== DIP2B (Disco-interacting protein 2 homolog B), Homo sapiens (entries 1 to 258 of 776) ==

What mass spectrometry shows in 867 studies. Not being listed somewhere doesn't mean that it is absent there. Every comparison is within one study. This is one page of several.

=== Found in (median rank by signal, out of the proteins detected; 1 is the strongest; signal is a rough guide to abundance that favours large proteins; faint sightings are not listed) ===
* intestinal organoid monolayers (Homo sapiens with microbial community)  #200 of 6300 (1 study)
* iPSC-derived neural cells  #570 of 8300 (1 study)
* GSC456 glioblastoma stem cells  #530 of 7000 (1 study)
* organotypic epidermis  #600 of 6700 (1 study)
* MCF7 and T47D cells  #700 of 7400 (1 study)
* cervical squamous cell carcinoma cells  #650 of 6300 (1 study)
* NCI-H1568 cells  #710 of 7200 (1 study)
* K029A cells  #750 of 6600 (1 study)
* cultured breast cell line  #780 of 6900 (1 study)
* D283 Med cells  #930 of 9600 (1 study)
* UPMD2 cells  #540 of 3200 (1 study)
* UPMM3 cells  #560 of 3200 (1 study)
* A-498 cells  #940 of 7400 (1 study)
* iPSC-derived neuronal cells  #980 of 7600 (1 study)
* UPMM2 cells  #620 of 3000 (1 study)
* urothelial tumoroids  #750 of 3800 (1 study)
* MEL202 R625G-DEG cells  #1100 of 7900 (1 study)
* Purkinje cells  #730 of 3400 (1 study)
* cortical organoids  #880 of 4900 (3 studies, 560 to 1100)
* white matter  #760 of 3600 (3 studies, 420 to 1200)
* Huh7 cells (Homo sapiens with MERS coronavirus)  #1100 of 6900 (1 study)
* cardiac organoids  #960 of 5200 (2 studies, 43 to 1900)
* LM2 cells  #1100 of 7400 (1 study)
* prefrontal cortex  #970 of 5100 (2 studies, 810 to 1100)
* LNCaP AI cells  #1100 of 6700 (1 study)
* renal proximal tubular epithelial cells (Homo sapiens with BK polyomavirus)  #1200 of 7500 (1 study)
* HCCLM3 cells  #1000 of 5800 (1 study)
* SNU-C5 cells (Homo sapiens with Escherichia coli)  #1300 of 9100 (1 study)
* renal proximal tubular epithelial cells  #1200 of 7500 (1 study)
* placenta barrier model  #1200 of 7000 (1 study)
* SNU-C5 cells  #1300 of 8000 (1 study)
* OCI-Ly1 cells  #1300 of 7900 (1 study)
* MDA-MB-231-LM2 cells  #1100 of 5600 (1 study)
* dermal microvascular endothelial cells  #1200 of 6700 (2 studies, 1100 to 1400)
* mesangial cells  #1300 of 6800 (1 study)
* urothelial cells  #1400 of 7500 (1 study)
* Huh7 cells (Homo sapiens with SARS coronavirus)  #1300 of 6500 (1 study)
* BT-549 cells  #1300 of 7000 (3 studies, 470 to 2700)
* brainstem  #1000 of 4000 (1 study)
* LS180 cells  #1700 of 11000 (1 study)
* melanoma  #1400 of 7300 (3 studies, 1100 to 3000)
* KBM-7 cells  #1400 of 7500 (1 study)
* AsPC-1 cells  #1200 of 5300 (2 studies)
* SK-BR-3 cells  #1300 of 5700 (2 studies, 920 to 1600)
* urothelial cells (Homo sapiens with BK polyomavirus)  #1500 of 7500 (1 study)
* kidney tubular epithelial cells  #1600 of 9200 (1 study)
* HPAF-II cells  #1100 of 3800 (2 studies, 720 to 1400)
* NALM-6 cells  #1600 of 8100 (1 study)
* GP2d cells  #1400 of 6200 (1 study)
* HFFF-TERT fibroblasts (Homo sapiens with human cytomegalovirus)  #1300 of 5800 (1 study)
* hippocampal graft (Homo sapiens with Mus musculus)  #1500 of 7600 (1 study)
* HFFF-TERT fibroblasts (Homo sapiens with Human betaherpesvirus 5)  #1500 of 7000 (2 studies, 1300 to 1600)
* pancreatic neuroendocrine neoplasm  #1500 of 7000 (1 study)
* 2-cell embryo  #1400 of 6100 (1 study)
* entorhinal cortex  #1200 of 4800 (1 study)
* BT-20 cells  #1600 of 8100 (1 study)
* midbrain organoids  #1200 of 4400 (2 studies, 710 to 1700)
* glioblastoma cells  #1500 of 6800 (4 studies, 830 to 2600)
* substantia nigra  #1300 of 5000 (2 studies, 1100 to 1500)
* SCaBER cells  #1400 of 5400 (1 study)
* Kasumi-1 cells  #1200 of 4500 (3 studies, 1000 to 1800)
* SK-N-BE(2) cells (Homo sapiens with Human alphaherpesvirus 3)  #1400 of 5600 (1 study)
* cerebellum  #1200 of 3700 (5 studies, 800 to 1400)
* HaCaT cells (Homo sapiens with Human alphaherpesvirus 1)  #1400 of 5800 (1 study)
* bone marrow mesenchymal stem cells  #1600 of 7100 (1 study)
* NB1 cells  #1700 of 8300 (2 studies, 1100 to 2400)
* MOLM-13 cells  #1700 of 7600 (2 studies, 1500 to 1900)
* NCI-H1975 cells  #1400 of 5500 (2 studies, 1100 to 1800)
* MDA-MB-468 cells  #1500 of 6200 (4 studies, 1100 to 2300)
* synovial membrane  #1600 of 7000 (1 study)
* osteoblasts  #1600 of 7100 (1 study)
* premotor cortex  #1200 of 3700 (1 study)
* iPSC-derived retinal pigment epithelium  #1700 of 7600 (1 study)
* VCaP cells  #1600 of 6300 (2 studies, 1300 to 1800)
* SKOV3-IP1 cells  #1600 of 6300 (1 study)
* medulloblastoma tumor  #1800 of 8300 (1 study)
* UT-7 cells  #1500 of 5900 (1 study)
* SK-N-BE(2) cells  #1600 of 6600 (2 studies, 1500 to 1800)
* pleura  #1500 of 5500 (1 study)
* BxPC-3 cells  #1200 of 3400 (2 studies)
* endothelial cells  #1300 of 4300 (1 study)
* osteosarcoma cells  #1700 of 7100 (1 study)
* ReN-derived astrocytes  #990 of 2300 (1 study)
* ovarian clear cell carcinoma cells  #1600 of 6100 (1 study)
* motor cortex  #1100 of 3000 (1 study)
* IMR-32 cells  #1200 of 3200 (1 study)
* Ewing sarcoma cells  #1800 of 7300 (1 study)
* A549-hACE2 cells  #1700 of 6700 (1 study)
* giant cell tumor of bone cells  #1700 of 7000 (1 study)
* skin organoid epidermis  #1700 of 7100 (1 study)
* epidermis  #1100 of 2600 (1 study)
* fibroblasts (Homo sapiens with human cytomegalovirus)  #1700 of 6600 (1 study)
* iPSC-derived cortical neurons  #1500 of 5500 (2 studies, 280 to 2800)
* urothelial tumor cells  #1300 of 3700 (1 study)
* 1321N1 cells  #2200 of 11000 (1 study)
* A549-hACE2 cells (Homo sapiens with Severe acute respiratory syndrome coronavirus 2)  #1700 of 6700 (1 study)
* trophoblast stem cells  #1500 of 5200 (2 studies, 1300 to 1700)
* MCF10A cells  #1800 of 7200 (5 studies, 1100 to 2500)
* brain  #1500 of 4700 (5 studies, 1100 to 2000)
* PSN1 cells  #2000 of 8900 (1 study)
* foreskin fibroblasts  #1800 of 7200 (1 study)
* tumor  #1700 of 6200 (1 study)
* LGG275 astrocytoma cells  #1600 of 5300 (1 study)
* LS1034 cells  #1900 of 7900 (1 study)
* EOL-1 cells  #1700 of 5900 (1 study)
* neuroblastoma cells  #1400 of 3800 (1 study)
* glioblastoma tumor  #1200 of 3100 (1 study)
* MCF7-TR cells  #790 of 1300 (1 study)
* iPSC-derived dopaminergic neurons  #2100 of 8800 (1 study)
* HPAC cells  #1700 of 6100 (1 study)
* RC-K8 cells  #2000 of 7800 (1 study)
* OCI-AML5 cells  #1700 of 5900 (1 study)
* medulloblastoma  #2000 of 7700 (2 studies, 1800 to 2200)
* prostate cancer organoids  #1900 of 7100 (1 study)
* perirhinal cortex  #1600 of 4900 (1 study)
* Panc 10.05 cells  #1700 of 5500 (1 study)
* HFFF2 cells (Homo sapiens with Human betaherpesvirus 5)  #1900 of 6800 (1 study)
* RMG-1 cells  #1200 of 2500 (1 study)
* NCI-H929 cells  #2100 of 8500 (1 study)
* OCI-AML2 cells  #1700 of 5200 (2 studies, 1300 to 2000)
* bronchial epithelial cells (Homo sapiens with Severe acute respiratory syndrome coronavirus 2)  #1700 of 5400 (1 study)
* dorsolateral prefrontal cortex  #1200 of 2800 (1 study)
* skeletal muscle fibers  #1300 of 3200 (1 study)
* hTERT RPE-1 cells  #2000 of 7100 (3 studies, 1600 to 2600)
* cultured cancer cells  #2100 of 8300 (1 study)
* MFM223 and MDA-MB-231 cells  #2000 of 6900 (1 study)
* TIG-3 cells  #1900 of 6700 (1 study)
* SET-2 cells  #1800 of 5900 (1 study)
* SaOS-2 cells  #1700 of 5400 (2 studies, 1300 to 2200)
* A549 cells (Homo sapiens with Simian adenovirus Y25 with Severe acute respiratory syndrome coronavirus 2)  #1900 of 6400 (1 study)
* HL-60 cells  #1800 of 5700 (3 studies, 1000 to 3700)
* JeKo-1 cells  #1800 of 5500 (1 study)
* keratinocytes  #1600 of 4300 (3 studies, 700 to 2200)
* fibroblasts (Homo sapiens with Murine respirovirus)  #2100 of 7300 (1 study)
* MelJuSo cells  #2000 of 6700 (1 study)
* SK-MEL-28 cells  #2000 of 7000 (2 studies, 1900 to 2200)
* TT cells  #2200 of 8100 (1 study)
* Hep3B2.1-7 cells  #2000 of 6600 (1 study)
* A673 cells  #1900 of 5900 (2 studies, 1700 to 2000)
* T24 cells  #2200 of 7700 (2 studies, 1500 to 2800)
* cerebral cortex  #1800 of 5500 (5 studies, 730 to 2700)
* colorectal cancer organoids  #1900 of 6200 (3 studies, 1900 to 2800)
* iPSC-derived neurons  #2000 of 6900 (5 studies, 1500 to 3000)
* COR-L24 cells  #2300 of 8500 (1 study)
* bronchial epithelial cells (Homo sapiens with Severe acute respiratory syndrome-related coronavirus)  #1800 of 5400 (1 study)
* lymphoma cell lines  #2400 of 9100 (1 study)
* retinal pigment epithelium  #2100 of 7100 (1 study)
* olfactory bulb  #1400 of 3300 (1 study)
* UM-UC-3 cells  #1800 of 5200 (1 study)
* iPSC-derived astrocytes (Homo sapiens with JC polyomavirus)  #2200 of 7600 (1 study)
* cerebellar cortex  #970 of 1500 (1 study)
* KM12L4a cells  #1900 of 5600 (1 study)
* macrophages  #1600 of 3900 (1 study)
* BLM cells  #2200 of 7700 (1 study)
* KM12 cells  #1900 of 5500 (2 studies, 1700 to 2100)
* spleen  #1500 of 3200 (1 study)
* kidney tubulointerstitium  #2100 of 6800 (1 study)
* bronchial epithelial cells  #1900 of 5500 (1 study)
* occipital cortex  #1600 of 3800 (1 study)
* 22Rv1 cells  #1900 of 5600 (6 studies, 1200 to 2600)
* Huh1 cells  #2000 of 5900 (2 studies, 1300 to 2700)
* DAOY cells  #2000 of 5900 (2 studies, 1800 to 2200)
* C-28/I2 cells  #1600 of 3800 (1 study)
* monocyte-derived macrophages  #2000 of 5700 (5 studies, 580 to 2900)
* T47D cells  #1900 of 5600 (5 studies, 790 to 3500)
* mammary epithelial and breast cancer cell lines  #1700 of 4300 (1 study)
* LM3 cells  #1900 of 5300 (1 study)
* epidermis of skin equivalent  #1600 of 3700 (1 study)
* SK-MEL-147 cells  #2400 of 8000 (1 study)
* MV4-11 cells  #2200 of 6700 (5 studies, 1500 to 2400)
* Mono-Mac-6 cells  #2100 of 6000 (1 study)
* SNU-423 cells  #2200 of 6600 (1 study)
* CA1 region of hippocampus  #2000 of 5300 (1 study)
* HT-29 cells  #2500 of 8300 (4 studies, 2200 to 2900)
* HaCaT cells  #2100 of 5800 (5 studies, 580 to 2100)
* germinal vesicle oocytes  #2100 of 6000 (1 study)
* HFFF2 cells  #2200 of 6700 (1 study)
* QBI-293 cells  #2300 of 7000 (1 study)
* prostate tumor orthograft (Homo sapiens with Mus musculus)  #1500 of 3000 (1 study)
* HEL92.1.7 cells  #2100 of 5800 (1 study)
* liver sinusoidal endothelial cells  #2300 of 6800 (1 study)
* A549 cells (Homo sapiens with Influenza B virus)  #2000 of 5300 (1 study)
* OE33 cells  #1900 of 4600 (2 studies, 1200 to 2500)
* ML-2 cells  #2100 of 5800 (1 study)
* RCC4 cells  #2200 of 6300 (1 study)
* MNT-1 cells  #2100 of 5800 (2 studies, 1400 to 2900)
* OECM-1 cells  #2300 of 6700 (1 study)
* THP-1 cells  #2200 of 6000 (9 studies, middle half 1900 to 2500)
* induced neurons  #2300 of 6700 (4 studies, 710 to 2800)
* DKFZ-BT40 cells  #2100 of 5600 (1 study)
* Mast97 cells  #2600 of 8700 (1 study)
* valve interstitial cells  #2500 of 7600 (1 study)
* T-ALL cells  #2500 of 7500 (1 study)
* pancreatic cancer cells  #2400 of 7000 (2 studies, 1600 to 3200)
* Caco-2 cells  #2100 of 5200 (5 studies, 740 to 2600)
* iPSC-derived astrocytes  #2400 of 6900 (3 studies, 1900 to 3800)
* HT-1080 cells  #2000 of 5000 (5 studies, 1400 to 3400)
* 451Lu cells  #1800 of 4000 (1 study)
* PC-3 and PC-3M cells  #1500 of 2600 (1 study)
* esophagus  #2200 of 5800 (3 studies, 1000 to 2400)
* KCNR cells  #2700 of 8700 (1 study)
* SW1463 cells  #2700 of 8600 (1 study)
* neutrophils  #1600 of 3100 (4 studies, 840 to 2800)
* blood neutrophils  #1800 of 3900 (8 studies, middle half 1500 to 2000)
* PNT1A cells  #2100 of 5300 (1 study)
* heart left ventricle  #2400 of 6800 (2 studies, 2000 to 2800)
* lung adenocarcinoma cells  #2500 of 7100 (2 studies, 1000 to 3900)
* pancreatic tumor  #2700 of 8200 (2 studies, 1700 to 3600)
* U937 cells  #2300 of 6400 (3 studies, 2000 to 2800)
* SIG-M5 cells  #2200 of 5800 (1 study)
* Flp-In T-REx 293 cells  #2700 of 8300 (1 study)
* SEM cells  #2700 of 8100 (1 study)
* MM6 cells  #2300 of 5900 (1 study)
* skin  #1800 of 3700 (7 studies, 910 to 2400)
* MCF-7 cells  #2300 of 5900 (23 studies, middle half 1500 to 2700)
* A549-ACE2 cells (Homo sapiens with Severe acute respiratory syndrome coronavirus 2)  #2300 of 6000 (2 studies, 1500 to 3100)
* sensorimotor cortex  #1700 of 3200 (1 study)
* Huh7 cells (Homo sapiens with Severe acute respiratory syndrome coronavirus 2)  #2600 of 7600 (1 study)
* U251 cells  #2200 of 5400 (3 studies, 2100 to 2500)
* K562 cells  #2400 of 6200 (19 studies, middle half 1900 to 3100)
* tear fluid  #1700 of 3100 (3 studies, 1600 to 1700)
* epithelial cells  #1600 of 2900 (1 study)
* SUM159PT cells  #2300 of 6000 (4 studies, 1400 to 3900)
* MDA-MB-231 cells  #2400 of 6200 (17 studies, middle half 1700 to 3100)
* SW480 cells  #2600 of 7400 (6 studies, 1400 to 4000)
* hippocampus  #2000 of 4200 (3 studies, 1400 to 2000)
* KM12SM cells  #2500 of 6700 (1 study)
* KGN cells  #1900 of 4100 (3 studies, 980 to 2400)
* Patu-T cells  #1600 of 2800 (1 study)
* RD cells  #2700 of 7700 (2 studies, 2600 to 2700)
* exocrine pancreas parenchyma  #2300 of 5900 (1 study)
* THP-1 macrophages (Homo sapiens with Vaccinia virus)  #2600 of 7200 (1 study)
* Caco-2 cells (Homo sapiens with Severe acute respiratory syndrome coronavirus 2)  #2200 of 5100 (4 studies, 1200 to 2600)
* skeletal muscle myotubes  #1700 of 3300 (1 study)
* A431 cells  #2700 of 8000 (2 studies, 2000 to 3400)
* iPSC-derived myoblasts  #2300 of 5700 (1 study)
* bronchoalveolar lavage fluid  #1400 of 2000 (1 study)
* Huh7 cells  #2600 of 7500 (8 studies, middle half 1400 to 2800)
* A549 cells (Homo sapiens with Influenza A virus)  #2600 of 7100 (4 studies, 2500 to 2800)
* meninges  #1600 of 2800 (2 studies, 1500 to 1700)
* NIH:OVCAR-3 cells  #2200 of 4900 (1 study)
* HCT-15 cells  #2300 of 5400 (1 study)
* JJN-3 cells  #2800 of 8400 (1 study)
* ARPE-19 cells  #2500 of 6600 (2 studies, 1700 to 3300)
* A375 cells  #2400 of 6200 (10 studies, middle half 1600 to 3100)
* embryonic stem cells  #2900 of 9000 (3 studies, 1600 to 4400)
* H226 cells  #1700 of 3100 (1 study)
* embryoid bodies  #2600 of 7200 (1 study)
* HFFF-TERT fibroblasts  #2600 of 6900 (2 studies, 2300 to 2800)
* SiHa cells (Homo sapiens with Human papillomavirus type 16)  #2000 of 3900 (1 study)
* Panc-1 cells  #2500 of 6600 (5 studies, 1800 to 3500)
* paraganglioma  #1800 of 3500 (1 study)
* HFFF-TERT fibroblasts (Homo sapiens with Vaccinia virus)  #2600 of 6900 (2 studies, 2300 to 2900)
* BE(2)-C cells  #2700 of 7400 (1 study)
* Hs 578T cells  #2300 of 5600 (2 studies, 2100 to 2600)
* metastatic pancreatic ductal adenocarcinoma tumor  #2600 of 7000 (1 study)
* T cells  #2200 of 4800 (4 studies, 1800 to 3300)
* DLD-1 cells  #2800 of 7800 (4 studies, 1200 to 3000)